## Piperacillin exposure of Pseudomonas aeruginosa LESB58 compared with untreated cells

Piperacillin is a ureidopenicillin, a beta-lactam that inhibits the penicillin-binding proteins that build the cell wall. The resistant epidemic isolate LESB58 was exposed to 512 µg/mL piperacillin, its minimum inhibitory concentration, for 4 h in Mueller-Hinton broth. It was compared with untreated cells harvested at 4 h.

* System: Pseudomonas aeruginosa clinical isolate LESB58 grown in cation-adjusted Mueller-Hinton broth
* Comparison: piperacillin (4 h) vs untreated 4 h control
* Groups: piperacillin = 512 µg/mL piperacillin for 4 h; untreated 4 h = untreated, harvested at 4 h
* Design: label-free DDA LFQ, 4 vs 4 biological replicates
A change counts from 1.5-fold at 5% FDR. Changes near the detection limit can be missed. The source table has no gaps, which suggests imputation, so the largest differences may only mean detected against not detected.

Of 2850 proteins tested, 58 were higher and 212 lower in “piperacillin” than in “untreated 4 h”.

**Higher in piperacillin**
* Beta-lactamase (ampC)	8.9×, 4/4 agree, q=0.0004
* Methyl-accepting chemotaxis protein McpB (mcpB)	3.8×, 4/4 agree, q=0.03
* Type VI secretion system membrane subunit TssM (PA1669)	3.7×, 4/4 agree, q=0.03
* Type IV / VI secretion system DotU domain-containing protein (PA1668)	3.6×, 4/4 agree, q=0.01
* DUF4350 domain-containing protein (PA4321)	2.9×, 4/4 agree, q=0.02
* UPI000188FA7C	2.9×, 4/4 agree, q=0.03
* Type VI secretion system baseplate subunit TssK (PA1667)	2.7×, 4/4 agree, q=0.01
* Salicylate biosynthesis isochorismate synthase (pchA)	2.6×, 4/4 agree, q=0.05
* Type VI secretion system contractile sheath small subunit (PA1657)	2.5×, 4/4 agree, q=0.02
* DUF4349 domain-containing protein (PA3483)	2.5×, 4/4 agree, q=0.03
* anthranilate synthase (phzE1)	2.5×, 4/4 agree, q=0.01
* Transmembrane protein (PA3041)	2.4×, 4/4 agree, q=0.03
* Glycine zipper domain-containing protein (PA5183)	2.4×, 4/4 agree, q=0.03
* Peptidoglycan muramidase Tse3 (tse3)	2.4×, 4/4 agree, q=0.04
* Probable non-ribosomal peptide synthetase (PA3327)	2.3×, 4/4 agree, q=0.0005
* Sulfatase-modifying factor enzyme-like domain-containing protein (PA0071)	2.2×, 4/4 agree, q=0.03
* Probable transcriptional regulator (PA0367)	2.2×, 4/4 agree, q=0.04
* Probable Resistance-Nodulation-Cell Division (RND) efflux membrane fusion protein (mexH)	2.1×, 4/4 agree, q=0.03
* YhdP central domain-containing protein (PA4476)	2.1×, 4/4 agree, q=0.02
* Cytochrome c domain-containing protein (PA1941)	2.1×, 4/4 agree, q=0.007
* TPM domain-containing protein (PA0536)	2×, 4/4 agree, q=0.02
* Type VI secretion system component TssA1 (tssA1)	2×, 4/4 agree, q=0.04
* Probable short chain dehydrogenase (PA3330)	2×, 4/4 agree, q=0.002
* Lipoprotein (PA0126)	2×, 4/4 agree, q=0.004
* Phospho-2-dehydro-3-deoxyheptonate aldolase (phzC1)	2×, 4/4 agree, q=0.0001
* Uncharacterized protein (PA1132)	2×, 4/4 agree, q=0.01
* Type VI secretion system spike protein VgrG1c (vgrG1c)	1.9×, 4/4 agree, q=0.03
* Uncharacterized protein (PA1889)	1.9×, 4/4 agree, q=0.01
* AAA+ ATPase ClpV1 (clpV1)	1.9×, 4/4 agree, q=0.04
* CN hydrolase domain-containing protein (PA3093)	1.8×, 4/4 agree, q=0.006
* Methyl-accepting chemotaxis protein McpK (mcpK)	1.8×, 4/4 agree, q=0.02
* Probable FAD-dependent monooxygenase (PA3328)	1.8×, 4/4 agree, q=0.003
* Peptidoglycan D,D-transpeptidase FtsI (ftsI)	1.7×, 4/4 agree, q=0.05
* Type VI secretion system contractile sheath large subunit (PA1658)	1.7×, 4/4 agree, q=0.005
* Band 7 domain-containing protein (PA1791)	1.7×, 4/4 agree, q=0.04
* HTH-type transcriptional regulator GntR (gntR)	1.7×, 4/4 agree, q=0.02
* PKHD-type hydroxylase PiuC (piuC)	1.7×, 4/4 agree, q=0.01
* Phthiocerol/phthiodiolone dimycocerosyl transferase (PA3329)	1.7×, 4/4 agree, q=0.007
* Probable permease of ABC transporter (PA4503)	1.7×, 4/4 agree, q=0.04
* HTH rpiR-type domain-containing protein (PA5506)	1.7×, 4/4 agree, q=0.005
* SH3b domain-containing protein (PA4154)	1.6×, 4/4 agree, q=0.001
* MotD (motD)	1.6×, 4/4 agree, q=0.03
* Hydrogen cyanide synthase subunit HcnB (hcnB)	1.6×, 4/4 agree, q=0.001
* DoxX family protein (PA2864)	1.6×, 4/4 agree, q=0.02
* Probable outer membrane protein (PA1048)	1.6×, 4/4 agree, q=0.006
* Probable Resistance-Nodulation-Cell Division (RND) efflux membrane fusion protein (PA2528)	1.6×, 4/4 agree, q=0.02
* Hydrogen cyanide synthase subunit HcnC (hcnC)	1.6×, 4/4 agree, q=0.006
* Peptidase M48 domain-containing protein (PA0277)	1.6×, 4/4 agree, q=0.02
* Chain-length determining protein (PA0938)	1.6×, 4/4 agree, q=0.0003
* Probable FAD-dependent monooxygenase (pqsL)	1.6×, 4/4 agree, q=0.01
* P-type Zn(2+) transporter (PA3690)	1.5×, 4/4 agree, q=0.03
* Translocation protein in type III secretion (pscU)	1.5×, 4/4 agree, q=0.04
* DUF306 domain-containing protein (PA0925)	1.5×, 4/4 agree, q=0.04
* Probable iron-sulfur protein (PA4131)	1.5×, 4/4 agree, q=0.04
* Glutathione-regulated potassium-efflux system protein KefB (kefB)	1.5×, 4/4 agree, q=0.04
* Small ribosomal subunit protein bS21 (rpsU)	1.5×, 4/4 agree, q=0.04
* S-adenosylmethionine synthase (metK)	1.5×, 4/4 agree, q=0.0005
* Beta-ketoacyl-[acyl-carrier-protein] synthase III (fabH)	1.5×, 4/4 agree, q=0.02

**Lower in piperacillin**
* Dipeptide-binding protein (PA4500)	50×, 4/4 agree, q=0.006
* PepSY domain-containing protein (PA2659)	21×, 4/4 agree, q=6e-05
* DUF1090 domain-containing protein (PA0542)	18×, 4/4 agree, q=0.003
* Probable binding protein component of ABC transporter (PA0604)	17×, 4/4 agree, q=7e-05
* Probable TonB-dependent receptor (PA5505)	14×, 4/4 agree, q=0.003
* Amino acid (Lysine/arginine/ornithine/histidine/octopine) ABC transporter periplasmic binding protein (PA5153)	14×, 4/4 agree, q=0.001
* Osmotically-inducible protein Y (PA4739)	13×, 4/4 agree, q=6e-05
* Monofunctional chorismate mutase (aroQ)	11×, 4/4 agree, q=0.002
* Probable binding protein component of ABC transporter (PA4502)	11×, 4/4 agree, q=0.005
* Peptidyl-prolyl cis-trans isomerase A (ppiA)	11×, 4/4 agree, q=0.005
* DUF4399 domain-containing protein (PA0315)	11×, 4/4 agree, q=6e-05
* EF-hand domain-containing protein (PA4107)	10×, 4/4 agree, q=0.0007
* DUF2796 domain-containing protein (PA4063)	10×, 4/4 agree, q=0.0006
* L-arginine-binding protein (aotJ)	9.6×, 4/4 agree, q=1e-05
* Solute-binding protein family 3/N-terminal domain-containing protein (PA3313)	9.4×, 4/4 agree, q=0.002
* Probable glycerophosphoryl diester phosphodiesterase (PA2352)	9.3×, 4/4 agree, q=0.01
* UPI0003D5AC24	8.5×, 4/4 agree, q=0.003
* Leucine-, isoleucine-, valine-, threonine-, and alanine-binding protein (braC)	8.3×, 4/4 agree, q=0.0003
* Azurin (azu)	8.2×, 4/4 agree, q=3e-05
* DUF2059 domain-containing protein (PA0309)	8.1×, 4/4 agree, q=0.002
* Glucose/Sorbosone dehydrogenase domain-containing protein (PA1112)	8×, 4/4 agree, q=0.01
* Thiol:disulfide interchange protein DsbA (dsbA)	7.9×, 4/4 agree, q=6e-05
* L-glutamate/L-aspartate-binding protein (PA1342)	7.8×, 4/4 agree, q=1e-05
* Tripartite tricarboxylate transporter substrate binding protein (PA0754)	7.6×, 4/4 agree, q=0.0001
* Thiosulfate-binding protein (cysP)	7.6×, 4/4 agree, q=0.0002
* High-affinity zinc uptake system protein ZnuA (PA5498)	7.6×, 4/4 agree, q=0.001
* Methyltransferase domain-containing protein (PA2034)	7.2×, 4/4 agree, q=0.005
* UPF0312 protein PA0423 (PA0423)	7×, 4/4 agree, q=0.0001
* Uncharacterized protein (PA1560)	6.7×, 4/4 agree, q=0.0003
* Probable binding protein component of ABC transporter (PA2204)	6.7×, 4/4 agree, q=0.01
* Ecotin (eco)	6.6×, 4/4 agree, q=0.0004
* ABC transporter substrate-binding protein (PA3250)	6.6×, 4/4 agree, q=0.001
* Chitin-binding protein CbpD (cbpD)	6.2×, 4/4 agree, q=6e-05
* DUF4124 domain-containing protein (PA5330)	6.2×, 4/4 agree, q=0.002
* Uncharacterized protein PA5481 (PA5481)	6.2×, 4/4 agree, q=0.0001
* Glutathione peroxidase (PA1287)	6×, 4/4 agree, q=0.007
* Dehydrogenase (PA0943)	6×, 4/4 agree, q=0.0002
* Putative beta-barrel assembly-enhancing protease (PA1005)	5.8×, 4/4 agree, q=0.003
* DUF4426 domain-containing protein (PA0388)	5.8×, 4/4 agree, q=0.0008
* Probable binding protein component of ABC dipeptide transporter (PA5317)	5.7×, 4/4 agree, q=0.008
* Methionine ABC transporter substrate-binding protein (PA3931)	5.7×, 4/4 agree, q=0.01
* Probable sugar-binding periplasmic protein (PA3190)	5.6×, 4/4 agree, q=0.0002
* Heme-transport protein, PhuT (phuT)	5.3×, 4/4 agree, q=0.0007
* Copper chaperone PCu(A)C (PA3785)	5.1×, 4/4 agree, q=0.04
* Probable transglycolase (PA1171)	5×, 4/4 agree, q=0.006
* Peptidoglycan-binding protein CsiV (PA3003)	4.9×, 4/4 agree, q=0.007
* Flagella basal body P-ring formation protein FlgA (PA3350)	4.9×, 4/4 agree, q=0.006
* TonB-dependent receptor (PA0781)	4.7×, 4/4 agree, q=0.02
* SnoaL-like domain-containing protein (PA1817)	4.7×, 4/4 agree, q=0.02
* UPI0001890027	4.6×, 4/4 agree, q=0.04
* Probable binding protein component of ABC transporter (PA4496)	4.5×, 4/4 agree, q=0.007
* Toluene tolerance protein (PA4453)	4.3×, 4/4 agree, q=6e-05
* Cytochrome c-551 (nirM)	4.2×, 4/4 agree, q=0.04
* Virginiamycin B lyase (PA0468)	4.2×, 4/4 agree, q=0.03
* Cysteine protease (PA2044)	4.2×, 4/4 agree, q=0.0005
* Uncharacterized protein (PA0663)	4.1×, 4/4 agree, q=0.04
* Knr4/Smi1-like domain-containing protein (PA5527)	3.9×, 4/4 agree, q=0.02
* Alginate biosynthesis protein AlgK (algK)	3.9×, 4/4 agree, q=0.02
* Ferric iron-binding periplasmic protein HitA (hitA)	3.8×, 4/4 agree, q=0.04
* Glutathione hydrolase proenzyme (ggt)	3.7×, 4/4 agree, q=0.0002
* Uncharacterized protein PA1579 (PA1579)	3.7×, 4/4 agree, q=0.0001
* Pyruvate dehydrogenase E1 component subunit alpha (PA3417)	3.7×, 4/4 agree, q=0.05
* Periplasmic gluconolactonase, PpgL (ppgL)	3.5×, 4/4 agree, q=0.02
* Solute-binding protein family 3/N-terminal domain-containing protein (PA5139)	3.5×, 4/4 agree, q=0.003
* DUF2059 domain-containing protein (PA0856)	3.5×, 4/4 agree, q=0.0001
* Carboxymuconolactone decarboxylase-like domain-containing protein (PA0565)	3.5×, 4/4 agree, q=0.008
* Probable binding protein component of ABC iron transporter PA5217 (PA5217)	3.4×, 4/4 agree, q=4e-05
* Putrescine-binding periplasmic protein SpuD (spuD)	3.4×, 4/4 agree, q=0.0003
* Lysozyme inhibitor LprI-like N-terminal domain-containing protein (PA3021)	3.4×, 4/4 agree, q=0.02
* Uncharacterized protein PA1624 (PA1624)	3.3×, 4/4 agree, q=4e-05
* Heme oxygenase PigA (pigA)	3.3×, 4/4 agree, q=0.01
* Superoxide dismutase [Mn] (sodA)	3.3×, 4/4 agree, q=0.02
* Rubredoxin-1 (rubA1)	3.2×, 4/4 agree, q=0.02
* Transcriptional regulator Dnr (dnr)	3.1×, 4/4 agree, q=0.02
* Probable glutathione S-transferase (PA4401)	3.1×, 4/4 agree, q=0.03
* Periplasmic tail-specific protease (prc)	3.1×, 4/4 agree, q=0.02
* Peptidyl-prolyl cis-trans isomerase (PA3717)	3.1×, 4/4 agree, q=0.01
* Cytochrome c551 peroxidase (ccpA)	3×, 4/4 agree, q=0.01
* Probable binding protein component of ABC transporter (PA5076)	3×, 4/4 agree, q=0.002
* Pyoverdine export membrane fusion protein PvdR (pvdR)	3×, 4/4 agree, q=0.05
* Peptidase M14 domain-containing protein (PA3054)	2.9×, 4/4 agree, q=0.02
* Secreted protein (PA3611)	2.9×, 4/4 agree, q=0.0001
* Probable cytochrome c (PA2482)	2.9×, 4/4 agree, q=0.03
* Probable medium-chain acyl-CoA ligase (PA3924)	2.7×, 4/4 agree, q=0.007
* Thiol:disulfide interchange protein (dsbC)	2.7×, 4/4 agree, q=0.001
* FAD/FMN-containing dehydrogenase (PA4533)	2.7×, 4/4 agree, q=0.03
* Methyltransferase type 11 domain-containing protein (PA0558)	2.7×, 4/4 agree, q=0.04
* Acyl-CoA dehydrogenase/oxidase N-terminal domain-containing protein (PA2330)	2.6×, 4/4 agree, q=0.03
* Outer-membrane lipoprotein carrier protein (lolA)	2.6×, 4/4 agree, q=0.0003
* Retropepsin-like aspartic endopeptidase domain-containing protein (PA0462)	2.5×, 4/4 agree, q=0.03
* Major facilitator superfamily (MFS) profile domain-containing protein (PA3465)	2.5×, 4/4 agree, q=0.008
* N-acetylmuramoyl-L-alanine amidase AmiC (amiB)	2.5×, 4/4 agree, q=0.01
* DUF411 domain-containing protein (PA4714)	2.5×, 4/4 agree, q=0.005
* Spermidine-binding periplasmic protein SpuE (spuE)	2.5×, 4/4 agree, q=0.0001
* Solute-binding protein family 3/N-terminal domain-containing protein (PA5138)	2.4×, 4/4 agree, q=0.002
* 2-oxo-4-hydroxy-4-carboxy-5-ureidoimidazoline decarboxylase (PA1516)	2.4×, 4/4 agree, q=0.01
* Sensor protein kinase CarS (carS)	2.4×, 4/4 agree, q=0.01
* Soluble lytic transglycosylase B (sltB1)	2.4×, 4/4 agree, q=0.009
* Probable hydrolase (PA0562)	2.3×, 4/4 agree, q=0.04
* Bacteriohemerythrin (PA1673)	2.3×, 4/4 agree, q=0.008
* UPF0337 protein PA4738 (PA4738)	2.3×, 4/4 agree, q=0.008
* Chaperone SurA (surA)	2.3×, 4/4 agree, q=0.02
* DUF4197 domain-containing protein (PA3675)	2.3×, 4/4 agree, q=0.0002
* DUF2780 domain-containing protein (PA0460)	2.2×, 4/4 agree, q=0.0007
* DUF3509 domain-containing protein (PA0805)	2.2×, 4/4 agree, q=0.03
* Esterase TesA (tesA)	2.2×, 4/4 agree, q=0.003
* Carboxylesterase (PA3859)	2.2×, 4/4 agree, q=0.003
* L,D-TPase catalytic domain-containing protein (PA2854)	2.2×, 4/4 agree, q=0.002
* Solute-binding protein family 3/N-terminal domain-containing protein (PA2902)	2.2×, 4/4 agree, q=0.01
* DUF2782 domain-containing protein (PA5494)	2.2×, 4/4 agree, q=0.003
* Glutaredoxin (grx)	2.2×, 4/4 agree, q=0.0008
* DUF1285 domain-containing protein (PA2954)	2.1×, 4/4 agree, q=0.02
* ABC transporter substrate-binding protein (PA3836)	2.1×, 4/4 agree, q=0.009
* 2-methylcitrate dehydratase (prpD)	2.1×, 4/4 agree, q=0.001
* Uncharacterized protein (PA4577)	2.1×, 4/4 agree, q=0.005
* Probable cytochrome c (PA4571)	2.1×, 4/4 agree, q=0.005
* Type III secretion protein PcrV (pcrV)	2.1×, 4/4 agree, q=0.03
* FecR protein domain-containing protein (PA4035)	2.1×, 4/4 agree, q=0.007
* YebG family protein (PA3413)	2×, 4/4 agree, q=0.003
* Acyl carrier protein 1 (acpP1)	2×, 4/4 agree, q=0.002
* Imidazolonepropionase (hutI)	2×, 4/4 agree, q=0.02
* Polyhydroxyalkanoic acid system protein (PA5062)	2×, 4/4 agree, q=0.008
* Probable transcriptional regulator (PA1128)	2×, 4/4 agree, q=0.02
* 4-diphosphocytidyl-2-C-methyl-D-erythritol kinase (ispE)	2×, 4/4 agree, q=0.003
* Cytidylate kinase (cmk)	2×, 4/4 agree, q=0.02
* Flagellar P-ring protein (flgI)	2×, 4/4 agree, q=0.005
* Protein YjdM (PA0128)	2×, 4/4 agree, q=0.008
* Probable aldehyde dehydrogenase (PA2378)	2×, 4/4 agree, q=0.05
* Two-component response regulator NarL (narL)	1.9×, 4/4 agree, q=0.05
* Acyl-homoserine-lactone synthase (lasI)	1.9×, 4/4 agree, q=0.006
* Acyl-CoA thioesterase (PA3130)	1.9×, 4/4 agree, q=0.03
* Arginine deiminase (arcA)	1.9×, 4/4 agree, q=4e-05
* Sulfur carrier protein TusA (tusA)	1.9×, 4/4 agree, q=0.05
* Probable esterase (PA1047)	1.9×, 4/4 agree, q=0.002
* SpoVR family protein (PA0586)	1.9×, 4/4 agree, q=0.006
* STAS domain-containing protein (PA3347)	1.9×, 4/4 agree, q=0.006
* HTH merR-type domain-containing protein (PA2737)	1.9×, 4/4 agree, q=0.03
* Catalase (katB)	1.8×, 4/4 agree, q=0.008
* Phosphate-binding protein PstS (pstS)	1.8×, 4/4 agree, q=0.04
* Cyanide insensitive terminal oxidase (cioA)	1.8×, 4/4 agree, q=0.02
* Acetyl-CoA carboxylase alpha subunit (PA1076)	1.8×, 4/4 agree, q=0.005
* 2-amino-4-hydroxy-6-hydroxymethyldihydropteridine diphosphokinase (PA0583)	1.8×, 4/4 agree, q=0.04
* DUF1329 domain-containing protein (PA3081)	1.8×, 4/4 agree, q=0.04
* Phosphoenolpyruvate carboxylase (ppc)	1.8×, 4/4 agree, q=0.02
* Thioredoxin (trxA)	1.8×, 4/4 agree, q=0.004
* Acetyltransferase PA5475 (PA5475)	1.8×, 4/4 agree, q=0.0007
* Probable oxidoreductase (PA0364)	1.8×, 4/4 agree, q=0.02
* Metallo-beta-lactamase domain-containing protein (PA4348)	1.7×, 4/4 agree, q=0.03
* EVE domain-containing protein (PA5229)	1.7×, 4/4 agree, q=0.04
* D-glycero-beta-D-manno-heptose-1,7-bisphosphate 7-phosphatase (gmhB)	1.7×, 4/4 agree, q=0.04
* Nonspecific ribonucleoside hydrolase (nuh)	1.7×, 4/4 agree, q=0.01
* Carbamate kinase (arcC)	1.7×, 4/4 agree, q=6e-05
* UPI000188FCAD	1.7×, 4/4 agree, q=0.02
* Macro domain-containing protein (PA1746)	1.7×, 4/4 agree, q=0.002
* Protein ApaG (apaG)	1.7×, 4/4 agree, q=0.04
* Formimidoylglutamate deiminase (hutF)	1.7×, 4/4 agree, q=0.04
* Ferric enterobactin receptor PirA (pirA)	1.7×, 4/4 agree, q=0.04
* UspA domain-containing protein (PA5027)	1.7×, 4/4 agree, q=0.01
* Probable acetyltransferase (PA4026)	1.7×, 4/4 agree, q=0.01
* Phosphoserine phosphatase (PA3255)	1.7×, 4/4 agree, q=0.006
* Transcriptional regulatory protein GltR (gltR)	1.7×, 4/4 agree, q=0.02
* Glycine dehydrogenase (decarboxylating) 2 (gcvP2)	1.7×, 4/4 agree, q=0.03
* YCII-related domain-containing protein (PA3202)	1.7×, 4/4 agree, q=0.02
* PslA (pslA)	1.7×, 4/4 agree, q=0.03
* Urease subunit alpha (ureC)	1.7×, 4/4 agree, q=0.01
* Ribosome association toxin RatA (ratA)	1.7×, 4/4 agree, q=0.001
* Phosphoribosyl-AMP cyclohydrolase (hisI)	1.7×, 4/4 agree, q=0.008
* CBS domain-containing protein (PA0250)	1.7×, 4/4 agree, q=0.02
* Thiosulfate sulfurtransferase (rhdA)	1.7×, 4/4 agree, q=0.003
* Metallo-beta-lactamase domain-containing protein (PA0832)	1.7×, 4/4 agree, q=0.01
* Probable transcriptional regulator (PA1201)	1.7×, 4/4 agree, q=0.04
* Nudix hydrolase domain-containing protein (PA3470)	1.7×, 4/4 agree, q=0.04
* Fe-S metabolism associated domain-containing protein (PA3668)	1.7×, 4/4 agree, q=0.03
* asparagine synthase (glutamine-hydrolyzing) (phzH)	1.7×, 4/4 agree, q=0.02
* Ribonuclease HII (rnhB)	1.6×, 4/4 agree, q=0.04
* Retropepsin-like aspartic endopeptidase domain-containing protein (PA1768)	1.6×, 4/4 agree, q=0.02
* UPF0033 domain-containing protein (PA3632)	1.6×, 4/4 agree, q=0.03
* Repressor of atu genes (atuR)	1.6×, 4/4 agree, q=0.02
* DSBA-like thioredoxin domain-containing protein (PA0859)	1.6×, 4/4 agree, q=0.02
* UspA domain-containing protein (PA1753)	1.6×, 4/4 agree, q=0.04
* FAD assembly factor SdhE (sdhE)	1.6×, 4/4 agree, q=0.04
* Glutamate racemase (murI)	1.6×, 4/4 agree, q=0.05
* Probable cation-transporting P-type ATPase (PA1429)	1.6×, 4/4 agree, q=0.01
* Probable binding protein component of ABC transporter (PA1810)	1.6×, 4/4 agree, q=0.01
* DNA replication and repair protein RecF (recF)	1.6×, 4/4 agree, q=0.01
* ribonucleoside-diphosphate reductase (nrdJb)	1.6×, 4/4 agree, q=0.01
* Proteinase inhibitor (inh)	1.6×, 4/4 agree, q=0.01
* GAF domain-containing protein (PA2822)	1.6×, 4/4 agree, q=0.01
* Adenine deaminase (PA0148)	1.6×, 4/4 agree, q=0.01
* Polyketide synthase-like methyltransferase domain-containing protein (PA5546)	1.6×, 4/4 agree, q=0.01
* Cbb3-type cytochrome c oxidase subunit (ccoP2)	1.5×, 4/4 agree, q=0.01
* Thiopurine S-methyltransferase (tpm)	1.5×, 4/4 agree, q=0.03
* Response regulator protein CarR (carR)	1.5×, 4/4 agree, q=0.03
* Anthranilate synthase component 2 (trpG)	1.5×, 4/4 agree, q=0.003
* LysM domain-containing protein (PA0020)	1.5×, 4/4 agree, q=0.0007
* DUF2288 domain-containing protein (PA1075)	1.5×, 4/4 agree, q=0.03
* Probable nonribosomal peptide synthetase (PA4078)	1.5×, 4/4 agree, q=0.009
* NAD-dependent epimerase/dehydratase domain-containing protein (PA5343)	1.5×, 4/4 agree, q=0.01
* Probable molybdenum transport regulator (PA0487)	1.5×, 4/4 agree, q=0.03
* Probable Fe(2+)-trafficking protein (PA5148)	1.5×, 4/4 agree, q=0.05
* Ribosome hibernation promoting factor (PA4463)	1.5×, 4/4 agree, q=0.05
* Uncharacterized protein PA3808 (PA3808)	1.5×, 4/4 agree, q=0.04
* PhzF family phenazine biosynthesis protein (PA4716)	1.5×, 4/4 agree, q=0.05
* Peptidyl-prolyl cis-trans isomerase C (ppiC2)	1.5×, 4/4 agree, q=0.007
* Nitrogen regulatory protein (ptsN)	1.5×, 4/4 agree, q=0.001
* Ornithine carbamoyltransferase, catabolic (arcB)	1.5×, 4/4 agree, q=0.0001
* SCP2 domain-containing protein (PA1830)	1.5×, 4/4 agree, q=0.01
* Renalase (PA4657)	1.5×, 4/4 agree, q=0.01
* Isochorismatase-like domain-containing protein (PA3846)	1.5×, 4/4 agree, q=0.04
* Probable oxidoreductase (PA0840)	1.5×, 4/4 agree, q=0.02
* Probable amidotransferase (PA1742)	1.5×, 4/4 agree, q=0.01
* DUF2383 domain-containing protein (PA2169)	1.5×, 4/4 agree, q=0.01

The beta-lactamase AmpC shows the largest increase, and components of the H1 type VI secretion system also rise, including TssM, TssK, TssA1, VgrG1c, ClpV1 and the muramidase effector Tse3. Many of the decreases are periplasmic substrate-binding proteins, together with azurin, DsbA and PpiA. This compartment-wide drop may partly reflect loss of periplasmic content from envelope-stressed cells.